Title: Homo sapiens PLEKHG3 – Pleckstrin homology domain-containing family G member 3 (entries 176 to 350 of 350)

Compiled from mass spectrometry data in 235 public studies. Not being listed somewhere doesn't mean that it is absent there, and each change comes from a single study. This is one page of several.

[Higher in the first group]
day 13 of differentiation vs day 0 iPSCs — human Ff-I01 iPSCs differentiated into hepatocyte-like cells in 2D culture — 2× (n=3)
day 17 of differentiation vs day 0 iPSCs — human Ff-I01 iPSCs differentiated into hepatocyte-like cells in 2D culture — 3× (n=2)
day 21 of differentiation vs day 0 iPSCs — human Ff-I01 iPSCs differentiated into hepatocyte-like cells in 2D culture — 2.7× (n=3)
long-term estrogen-deprived (LTED) vs parental, both serum-starved and unstimulated — human MCF7 breast cancer cells — 1.5× (n=3)
M1 polarization (LPS + IFN-gamma) vs M2 polarization (IL-4 + IL-13) — in vitro polarized macrophages derived from blood monocytes of healthy donors — quantified only in M1 macrophages (n=3)
day 59 duct-like organoids vs day 13 pancreatic progenitors — pancreatic cells differentiated in vitro from human embryonic stem cell line HUES8 — 1.4× (n=3)
CTCF degradation by IAA (48 h) vs untreated — human SEM B-cell acute lymphoblastic leukemia cells carrying an auxin-inducible degron on CTCF — 1.4× (n=3)

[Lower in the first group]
22Rv1 prostate cancer cells vs benign RWPE-1 cells, both in MEM — human 22Rv1 prostate cancer cells vs human RWPE-1 benign prostate epithelial cells — 3.2× (n=3)
development group (neonates and infants) vs children and adults — brain microvessels isolated from post-mortem human cortex — 2.1× (n=10)
cortical organoids (IDMA medium) vs undifferentiated iPSCs — 10-week cortical organoids differentiated from human induced pluripotent stem cells vs human induced pluripotent stem cells (UCLiOO017-A-1 line) — quantified only in iPSC (n=3)
Torin vs DMSO — cultured human cells (FamC set) — 1.3× (n=4)
5 µM FRB56 vs untreated — patient-derived GNS166 glioma stem cells cultured as adherent neural stem cell cultures — 1.8× (n=4)
YRDC knockdown vs control knockdown, both in high threonine medium — human GSC456 glioblastoma stem cells — 1.4× (n=4)
gefitinib-resistant HCC827/GR vs parental HCC827 — human HCC827 lung adenocarcinoma cells — 2.2× (n=3)
chronic heat stress 39 °C for 1 day vs 37 °C, Hsp90β knockout — human HEK293T cells — 1.5× (n=3)
cysteine-free medium vs complete medium (24 h) — human HEK293T cells — 1.6× (n=4)
replicative senescent vs proliferative, both ATP-supplemented — NP-40-insoluble fraction of human IMR90 lung fibroblasts — 1.6× (n=4)
replicative senescence vs proliferative, both treated with 8 uM Bortezomib for 4 h — human IMR90 lung fibroblasts — 1.8× (n=4)
Ngn2-induced neurons (18 days) vs hiPSCs — human hiPSC-derived Ngn2-induced neurons vs human hiPSCs — 7.6× (n=2)
day 12 vs day 0 of neuronal differentiation — H9 human embryonic stem cells differentiating into induced neurons by NGN2 induction — 1.5× (n=2)
day 7 of neuronal induction vs undifferentiated iPSCs — human iPSC-derived cells carrying doxycycline-inducible NGN2, cultured feeder-free — 3.5× (n=3)
iPSC-derived endothelial cells (day 21) vs undifferentiated iPSCs — human iPSC-derived endothelial cells vs human induced pluripotent stem cells — 3.6× (n=3)
passage 0 vs day 17 of differentiation — human induced pluripotent stem cells differentiated into keratinocytes in culture — 1.6× (n=5)
day 3 of neuronal differentiation vs undifferentiated iPSCs — human KOLF2.1J iPSCs differentiated into neurons in culture — 2.2× (n=5)
day 7 of neuronal differentiation vs undifferentiated iPSCs — human KOLF2.1J iPSCs differentiated into neurons in culture — 3.1× (n=5)
day 10 of neuronal differentiation vs undifferentiated iPSCs — human KOLF2.1J iPSCs differentiated into neurons in culture — 3.5× (n=5)
day 14 of neuronal differentiation vs undifferentiated iPSCs — human KOLF2.1J iPSCs differentiated into neurons in culture — 6.5× (n=5)
day 21 of neuronal differentiation vs undifferentiated iPSCs — human KOLF2.1J iPSCs differentiated into neurons in culture — 8.3× (n=5)
day 3 vs day 0 of doxycycline-induced NGN3 differentiation — human NGN3-inducible iPSC-derived neurons (NGN3m line) differentiated in culture — quantified only in Day 0 (n=3)
day 5 vs day 0 of doxycycline-induced NGN3 differentiation — human NGN3-inducible iPSC-derived neurons (NGN3m line) differentiated in culture — quantified only in Day 0 (n=3)
day 4 of differentiation vs day 0 iPSCs — human Ff-I01 iPSCs differentiated into hepatocyte-like cells in 2D culture — 2× (n=2)
compound T (48 h) vs DMSO — human LNCaP cells — 1.9× (n=3)
TGF-β1 (10 days) vs untreated — human MCF10A cells — 1.4× (n=2)
IFN-γ (48 h) vs no IFN-γ, both with negative control siRNA — human NCI-H1944 lung adenocarcinoma cells — 1.4× (n=3)
IFN-γ (48 h) vs no IFN-γ, both with PTP4A1 siRNA — human NCI-H1944 lung adenocarcinoma cells — 1.4× (n=3)
doxycycline-induced CDS2 knockout vs DMSO vehicle — human OMM2.5 uveal melanoma cells expressing Cas9 with a doxycycline-inducible CDS2 sgRNA — 1.3× (n=3)
KSFM vs MEM culture medium in RWPE-1 cells — human RWPE-1 benign prostate epithelial cells — 2× (n=3)
differentiation for 10 days vs undifferentiated, wild type — human SH-SY5Y neuroblastoma cells — 3× (n=3)
TBXT-inhibiting DARPin D4 vs control DARPin E3_5, both with IGFBP3 knockout — human UM-Chor1 chordoma cells expressing Cas9 — 1.8× (n=3)
reconditioning with whole blood vs decellularized — tissue-engineered human veins — 1.5× (n=15)

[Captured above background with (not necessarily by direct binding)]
CAR-BirA BioID vs control construct — streptavidin pull-downs from human 16HBE bronchial epithelial cells — 8× (n=4)
MAGOH-Δ37 pull-down vs anti-FLAG control — anti-FLAG pull-downs from human HEK-293 cells — quantified only in MAGOH-Δ37 (n=3)
lysosomal APEX2 (LAMP1) vs cytosolic APEX2 (NES) — streptavidin pull-downs of APEX2-biotinylated proteins from human HEK293T cells — 3.6× (n=3)
anti-AAK1 IP from wild-type vs AAK1 knockout cells — anti-AAK1 immunoprecipitates from human hTERT RPE1 cells — 12× (n=4)
MFN2 pull-down vs IgG control pull-down, in wild-type cells — anti-MFN2 immunoprecipitations from human MShef11 embryonic stem cells vs anti-IgG control immunoprecipitations from human MShef11 embryonic stem cells — 2.6× (n=3)
ZBTB48 ChIP vs IgG ChIP — anti-telomere-factor ChIP pull-downs of crosslinked chromatin from human U2OS cells — 6.7× (n=4)

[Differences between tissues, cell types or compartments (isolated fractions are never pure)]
late vs early endosomes, infected without amphotericin B — Homo sapiens A549 cells — 3.7× lower (n=3)
nucleus vs cytosol, resting cells — Homo sapiens CD4+ T cells — 3.3× higher (n=3)
foreskin fibroblasts vs H9 embryonic stem cells — Homo sapiens — 1.6× lower (n=3)
foreskin fibroblasts vs HS980 embryonic stem cells — Homo sapiens — 2× lower (n=3)
microsomes vs cell lysate — human HEK293T cells expressing cleavable epitope-tagged REEP5 — 3.2× higher (n=3)
nucleus vs whole cell input — human neural stem cells — 2.6× higher (n=4)
nucleus vs cytosol — human neural stem cells — 3.6× higher (n=4)
RKO cells vs iPSCs — Homo sapiens — 2.1× lower (n=3)

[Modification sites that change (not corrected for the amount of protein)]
S1000 phosphorylation (A1L390): 10% serum (10 min) vs untreated — human BT-474 cells — 3× lower (n=4)
S1000 phosphorylation (A1L390): 10% serum (10 min) vs untreated — human DLD-1 cells — 3× lower (n=4)
S1000 phosphorylation (A1L390): 10% serum (10 min) vs untreated — human HaCaT cells — 1.9× lower (n=4)
S1000 phosphorylation (A1L390): 8 days vs 0 min of differentiation — human pluripotent stem cells differentiating into cerebral organoids — 1.4× lower (n=4)
S1006 phosphorylation (A1L390): brigatinib (2.5 µM, 1 h) vs untreated — human OVCAR-8 ovarian cancer cells — 1.5× lower (n=3)
S1006 phosphorylation (A1L390): brigatinib (2.5 µM, 24 h) vs untreated — human OVCAR-8 ovarian cancer cells — 1.5× lower (n=3)
S1011 phosphorylation (A1L390): 10% serum (10 min) vs untreated — human HaCaT cells — 2.3× higher (n=4)
S1028 phosphorylation (A1L390): vvDD-IL2 vaccinia virus infection vs mock — human PANC-1 pancreatic carcinoma cells — 1.6× lower (n=4)
S1028 phosphorylation (A1L390): 4 days vs 0 min of differentiation — human pluripotent stem cells differentiating into cerebral organoids — 1.4× higher (n=4)
S1028 phosphorylation (A1L390): 8 days vs 0 min of differentiation — human pluripotent stem cells differentiating into cerebral organoids — 1.3× lower (n=4)
S1028 phosphorylation (A1L390): MRTX1257 (24 h) vs DMSO — human SW837 colorectal cancer cells — 1.4× higher (n=4)
S1028 phosphorylation (A1L390): MRTX1257 (72 h) vs DMSO — human SW837 colorectal cancer cells — 1.5× higher (n=4)
S1037 phosphorylation (A1L390): 10% serum (10 min) vs untreated — human cardiac myocytes (HCM) in culture — 14× lower (n=4)
S1037 phosphorylation (A1L390): 10% serum (10 min) vs untreated — human HaCaT cells — 2.5× higher (n=4)
S1037 phosphorylation (A1L390): vvDD-IL2 vaccinia virus infection vs mock — human PANC-1 pancreatic carcinoma cells — 1.3× lower (n=4)
S1040 phosphorylation (A1L390): 10% serum (10 min) vs untreated — human BT-474 cells — 1.6× higher (n=4)
S1040 phosphorylation (A1L390): 10% serum (10 min) vs untreated — human HaCaT cells — 4.7× higher (n=4)
S1040 phosphorylation (A1L390): trametinib (1 µM, 2 h) vs DMSO — human WM239a melanoma cells stably expressing BRAF V600E — 11× higher (n=4)
S1040 phosphorylation (A1L390): 100 nM trametinib (2 h) vs DMSO — human WM239a melanoma cells stably transfected with empty vector — 5.9× higher (n=4)
S1046 phosphorylation (A1L390): 10% serum (10 min) vs untreated — human HaCaT cells — 3.8× lower (n=4)
S1079 phosphorylation (A1L390): CRP-XL (10 µg/ml, 5 min) vs resting — washed blood platelets from healthy adult volunteers — 1.7× higher (n=5)
S1079 phosphorylation (A1L390): 10% serum (10 min) vs untreated — human ML-1 cells — 5.6× lower (n=4)
S1081 phosphorylation (A1L390): HBSS starvation (1 h) vs fed DMEM — human A549 cells — 2.3× higher (n=6)
S1081 phosphorylation (A1L390): 10% serum (10 min) vs untreated — human BT-474 cells — 1.5× lower (n=4)
S1081 phosphorylation (A1L390): Salmonella infection (30 min) vs uninfected — human HCT116 cells — 1.8× higher (n=3)
S1081 phosphorylation (A1L390): 10% serum (10 min) vs untreated — human ML-1 cells — 6.4× higher (n=4)
S1081 phosphorylation (A1L390): cisplatin for 24 h vs untreated, V5 control cells — human OVCAR5 ovarian cancer cells — 1.9× lower (n=4)
S1081 phosphorylation (A1L390): cisplatin for 24 h vs untreated, V5-CT45 cells — human OVCAR5 ovarian cancer cells — 2.3× lower (n=4)
S1081 phosphorylation (A1L390): SCF (8 min) vs untreated — human skin-derived mast cells cultured from skin — quantified only in SCF 8 min (n=3)
S1081 phosphorylation (A1L390): SCF (8 min) vs untreated — human skin-derived mast cells cultured from foreskin tissue — quantified only in SCF 8 min (n=3)
S1115 phosphorylation (A1L390): 10% serum (10 min) vs untreated — human DLD-1 cells — 28× higher (n=4)
S1154 phosphorylation (A1L390): 10% serum (10 min) vs untreated — human DLD-1 cells — 37× lower (n=4)
S1168 phosphorylation (A1L390): 10% serum (10 min) vs untreated — human HaCaT cells — 38× lower (n=4)
S1217 phosphorylation (A1L390): 10% serum (10 min) vs untreated — human DLD-1 cells — 5.7× lower (n=4)
S1217 phosphorylation (A1L390): 10% serum (10 min) vs untreated — human HaCaT cells — 1.6× lower (n=4)
S1217 phosphorylation (A1L390): vvDD-IL2 vaccinia virus infection vs mock — human PANC-1 pancreatic carcinoma cells — 1.7× lower (n=4)
S433 phosphorylation (A1L390): HBSS starvation (1 h) vs fed DMEM — human A549 cells — 2.8× higher (n=6)
S433 phosphorylation (A1L390): 10% serum (10 min) vs untreated — human BT-474 cells — 2.3× lower (n=4)
S433 phosphorylation (A1L390): 10% serum (10 min) vs untreated — human DLD-1 cells — 1.9× lower (n=4)
S433 phosphorylation (A1L390): 10% serum (10 min) vs untreated — human ML-1 cells — 1.5× lower (n=4)
S433 phosphorylation (A1L390): vvDD-IL2 vaccinia virus infection vs mock — human PANC-1 pancreatic carcinoma cells — 1.4× lower (n=4)
S433 phosphorylation (A1L390): LB-100 (4 µM, 12 h) vs untreated — human SW-480 colorectal adenocarcinoma cells — 1.7× higher (n=4)
S448 phosphorylation (A1L390): DYRK1A(WT)-SFB overexpression vs parental — human RPE-1 retinal pigment epithelial cells — 1.9× lower (n=4)
S448 phosphorylation (A1L390): kinase-dead DYRK1A(K188R)-SFB vs wild-type DYRK1A-SFB overexpression — human RPE-1 retinal pigment epithelial cells — 1.8× higher (n=4)
S485 phosphorylation (A1L390): 10% serum (10 min) vs untreated — human HaCaT cells — 5.8× higher (n=4)
S485 phosphorylation (A1L390): okadaic acid vs untreated — human retinal pigment epithelial cells — 1.4× higher (n=3)
S485 phosphorylation (A1L390): LB-100 (4 µM, 12 h) vs untreated — human SW-480 colorectal adenocarcinoma cells — 1.6× higher (n=4)
S488 phosphorylation (A1L390): 10% serum (10 min) vs untreated — human HaCaT cells — 10× higher (n=4)
S488 phosphorylation (A1L390): USP7 inhibitor (4 h) vs untreated — human retinal pigment epithelial cells — 1.5× lower (n=2)
S488 phosphorylation (A1L390): okadaic acid vs untreated — human retinal pigment epithelial cells — 2.4× lower (n=3)
S488 phosphorylation (A1L390): 8 days vs 0 min of differentiation — human pluripotent stem cells differentiating into cerebral organoids — 1.5× lower (n=4)
S52 phosphorylation (A1L390): vvDD-IL2 vaccinia virus infection vs mock — human PANC-1 pancreatic carcinoma cells — 1.7× higher (n=4)
S576 and/or S577 phosphorylation (A1L390): CT45 siRNA vs control siRNA, untreated — human 59M ovarian cancer cells — 2× lower (n=4)
S614 phosphorylation (A1L390): glucagon vs vehicle — human hepatocellular carcinoma cells, phosphopeptide-enriched — 2.7× higher (n=4)
S614 phosphorylation (A1L390): 4 days vs 0 min of differentiation — human pluripotent stem cells differentiating into cerebral organoids — 1.8× higher (n=4)
S617 phosphorylation (A1L390): 4 days vs 0 min of differentiation — human pluripotent stem cells differentiating into cerebral organoids — 1.9× higher (n=4)
S617 phosphorylation (A1L390): MRTX1257 (72 h) vs DMSO — human SW837 colorectal cancer cells — 1.4× higher (n=4)
S618 phosphorylation (A1L390): MRTX1257 (24 h) vs DMSO — human NCI-H358 lung cancer cells — 1.5× lower (n=4)
S618 phosphorylation (A1L390): vvDD-IL2 vaccinia virus infection vs mock — human PANC-1 pancreatic carcinoma cells — 1.4× lower (n=4)
S618 phosphorylation (A1L390): USP7 inhibitor (4 h) vs untreated — human retinal pigment epithelial cells — 1.7× lower (n=2)
S618 phosphorylation (A1L390): okadaic acid vs untreated — human retinal pigment epithelial cells — 1.8× lower (n=3)
S618 phosphorylation (A1L390): DYRK1A(WT)-SFB overexpression vs parental — human RPE-1 retinal pigment epithelial cells — 1.4× lower (n=4)
S618 phosphorylation (A1L390): kinase-dead DYRK1A(K188R)-SFB vs wild-type DYRK1A-SFB overexpression — human RPE-1 retinal pigment epithelial cells — 1.4× higher (n=4)
S618 phosphorylation (A1L390): 4 days vs 0 min of differentiation — human pluripotent stem cells differentiating into cerebral organoids — 2.2× higher (n=4)
S618 phosphorylation (A1L390): MRTX1257 (72 h) vs DMSO — human SW837 colorectal cancer cells — 1.4× higher (n=4)
S631 phosphorylation (A1L390): CT45 siRNA vs control siRNA, untreated — human 59M ovarian cancer cells — 1.7× lower (n=4)
S631 phosphorylation (A1L390): CT45 siRNA vs control siRNA, carboplatin — human 59M ovarian cancer cells — 2.3× lower (n=4)
S631 phosphorylation (A1L390): copanlisib (24 h) vs vehicle control (24 h) — human pancreatic ductal adenocarcinoma cells — 2× lower (n=3)
S631 phosphorylation (A1L390): copanlisib plus subasumstat (24 h) vs vehicle control (24 h) — human pancreatic ductal adenocarcinoma cells — 1.9× lower (n=3)
S640 phosphorylation (A1L390): 10% serum (10 min) vs untreated — human BT-474 cells — 2.7× lower (n=4)
S640 phosphorylation (A1L390): 10% serum (10 min) vs untreated — human DLD-1 cells — 1.5× lower (n=4)
S640 phosphorylation (A1L390): MRTX1257 (72 h) vs DMSO — human NCI-H358 lung cancer cells — 1.3× lower (n=4)
S640 phosphorylation (A1L390): 10% serum (10 min) vs untreated — human MIA PaCa-2 cells — 3.5× lower (n=4)
S640 phosphorylation (A1L390): DYRK1A(WT)-SFB overexpression vs parental — human RPE-1 retinal pigment epithelial cells — 1.4× lower (n=4)
S640 phosphorylation (A1L390): kinase-dead DYRK1A(K188R)-SFB vs wild-type DYRK1A-SFB overexpression — human RPE-1 retinal pigment epithelial cells — 1.4× higher (n=4)
S640 phosphorylation (A1L390): 4 days vs 0 min of differentiation — human pluripotent stem cells differentiating into cerebral organoids — 1.5× higher (n=4)
S640 phosphorylation (A1L390): MRTX1257 (24 h) vs DMSO — human SW837 colorectal cancer cells — 1.4× higher (n=4)
S643 phosphorylation (A1L390): 10% serum (10 min) vs untreated — human BT-474 cells — 1.5× lower (n=4)
S643 phosphorylation (A1L390): 10% serum (10 min) vs untreated — human ML-1 cells — 3.5× lower (n=4)
S643 phosphorylation (A1L390): DYRK1B-SFB overexpression (doxycycline, 36 h) vs DYRK1B control line — human RPE1 epithelial cells — 1.5× lower (n=2)
S643 phosphorylation (A1L390): kinase-dead DYRK1A(K188R)-SFB vs wild-type DYRK1A-SFB overexpression — human RPE-1 retinal pigment epithelial cells — 1.3× higher (n=4)
S643 phosphorylation (A1L390): 4 days vs 0 min of differentiation — human pluripotent stem cells differentiating into cerebral organoids — 1.4× higher (n=4)
S643 phosphorylation (A1L390): LB-100 (4 µM, 12 h) vs untreated — human SW-480 colorectal adenocarcinoma cells — 2× lower (n=4)
S643 phosphorylation (A1L390): MRTX1257 (72 h) vs DMSO — human SW837 colorectal cancer cells — 1.4× higher (n=4)
S647 phosphorylation (A1L390): MRTX1257 (72 h) vs DMSO — human SW837 colorectal cancer cells — 2.1× higher (n=4)
S741 phosphorylation (A1L390): CRP-XL (10 µg/ml, 5 min) vs resting — washed blood platelets from healthy adult volunteers — 2.1× higher (n=5)
S741 phosphorylation (A1L390): prostaglandin E2 vs untreated — human primary CD8+ T cells — 2.1× higher (n=5)
S741 phosphorylation (A1L390): MRTX1257 (24 h) vs DMSO — human NCI-H358 lung cancer cells — 1.4× lower (n=4)
S741 phosphorylation (A1L390): 10% serum (10 min) vs untreated — human HaCaT cells — 5.8× higher (n=4)
S741 phosphorylation (A1L390): glucagon vs vehicle — human hepatocellular carcinoma cells, phosphopeptide-enriched — 2.6× higher (n=4)
S741 phosphorylation (A1L390): copanlisib (24 h) vs vehicle control (24 h) — human pancreatic ductal adenocarcinoma cells — 1.8× lower (n=3)
S741 phosphorylation (A1L390): copanlisib plus subasumstat (24 h) vs vehicle control (24 h) — human pancreatic ductal adenocarcinoma cells — 1.7× lower (n=3)
S741 phosphorylation (A1L390): LB-100 (4 µM, 12 h) vs untreated — human SW-480 colorectal adenocarcinoma cells — 1.8× higher (n=4)
S753 phosphorylation (A1L390): Salmonella infection (30 min) vs uninfected — human HCT116 cells — 1.7× lower (n=3)
S753 phosphorylation (A1L390): Salmonella infection for 2 h vs 30 min — human HCT116 cells — 1.7× higher (n=3)
S753 phosphorylation (A1L390): vvDD-IL2 vaccinia virus infection vs mock — human PANC-1 pancreatic carcinoma cells — 1.6× lower (n=4)
S759 phosphorylation (A1L390): 10% serum (10 min) vs untreated — human BT-474 cells — 4.4× lower (n=4)
S759 phosphorylation (A1L390): okadaic acid vs untreated — human retinal pigment epithelial cells — 1.8× higher (n=3)
S76 phosphorylation (A1L390): MRTX1257 (72 h) vs DMSO — human NCI-H358 lung cancer cells — 1.4× lower (n=4)
S76 phosphorylation (A1L390): Salmonella infection (30 min) vs uninfected — human HCT116 cells — 2.9× lower (n=3)
S76 phosphorylation (A1L390): Salmonella infection for 2 h vs 30 min — human HCT116 cells — 1.9× higher (n=3)
S76 phosphorylation (A1L390): 10% serum (10 min) vs untreated — human ML-1 cells — 1.5× lower (n=4)
S76 phosphorylation (A1L390): DYRK1A(WT)-SFB overexpression vs parental — human RPE-1 retinal pigment epithelial cells — 1.5× lower (n=4)
S76 phosphorylation (A1L390): 8 days vs 0 min of differentiation — human pluripotent stem cells differentiating into cerebral organoids — 1.4× lower (n=4)
S827 phosphorylation (A1L390): MRTX1257 (24 h) vs DMSO — human NCI-H358 lung cancer cells — 1.6× lower (n=4)
S827 phosphorylation (A1L390): cisplatin for 24 h vs untreated, V5 control cells — human OVCAR5 ovarian cancer cells — 2.7× lower (n=4)
S827 phosphorylation (A1L390): cisplatin for 24 h vs untreated, V5-CT45 cells — human OVCAR5 ovarian cancer cells — 2.9× lower (n=4)
S827 phosphorylation (A1L390): vvDD-IL2 vaccinia virus infection vs mock — human PANC-1 pancreatic carcinoma cells — 1.5× lower (n=4)
S827 phosphorylation (A1L390): SCF (8 min) vs untreated — human skin-derived mast cells cultured from skin — 1.7× higher (n=3)
S827 phosphorylation (A1L390): SCF (30 min) vs untreated — human skin-derived mast cells cultured from skin — 2.5× higher (n=3)
S827 phosphorylation (A1L390): SCF (8 min) vs untreated — human skin-derived mast cells cultured from foreskin tissue — 1.7× higher (n=3)
S827 phosphorylation (A1L390): SCF (30 min) vs untreated — human skin-derived mast cells cultured from foreskin tissue — 2.5× higher (n=3)
S962 phosphorylation (A1L390): 10% serum (10 min) vs untreated — human BT-474 cells — 2.5× higher (n=4)
S962 phosphorylation (A1L390): 10% serum (10 min) vs untreated — human DLD-1 cells — 4.1× higher (n=4)
S962 phosphorylation (A1L390): 10% serum (10 min) vs untreated — human HaCaT cells — 2.5× higher (n=4)
S962 phosphorylation (A1L390): okadaic acid vs untreated — human retinal pigment epithelial cells — 1.9× higher (n=3)
S962 phosphorylation (A1L390): LB-100 (4 µM, 12 h) vs untreated — human SW-480 colorectal adenocarcinoma cells — 1.6× higher (n=4)
T1042 phosphorylation (A1L390): brigatinib (2.5 µM, 24 h) vs untreated — human OVCAR-8 ovarian cancer cells — 1.6× lower (n=3)
T1042 phosphorylation (A1L390): MRTX1257 (72 h) vs DMSO — human SW837 colorectal cancer cells — 1.5× higher (n=4)
T964 phosphorylation (A1L390): brigatinib (2.5 µM, 1 h) vs untreated — human OVCAR-8 ovarian cancer cells — 1.6× lower (n=3)
T964 phosphorylation (A1L390): brigatinib (2.5 µM, 24 h) vs untreated — human OVCAR-8 ovarian cancer cells — 1.4× lower (n=3)